**SCO2370 – DUF3052 domain-containing protein in Streptomyces coelicolor**

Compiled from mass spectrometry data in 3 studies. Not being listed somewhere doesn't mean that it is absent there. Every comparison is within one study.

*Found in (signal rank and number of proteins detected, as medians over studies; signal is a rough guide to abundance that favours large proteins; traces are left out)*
cultured cells: rank 620 of 2000 (3 studies, 380 to 640)

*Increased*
Streptomyces coelicolor A3(2) scbA deletion strains grown on solid 79NG medium; atrA overexpression vs empty vector, both in scbA deletion strain, 27 h: 2.4x (n=3)

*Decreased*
Streptomyces coelicolor colonies grown on SFM agar; strain 2H1I vs wild type: 1.9x (n=3)
Streptomyces coelicolor colonies grown on SFM agar; strain 9H1A vs wild type: 2.1x (n=3)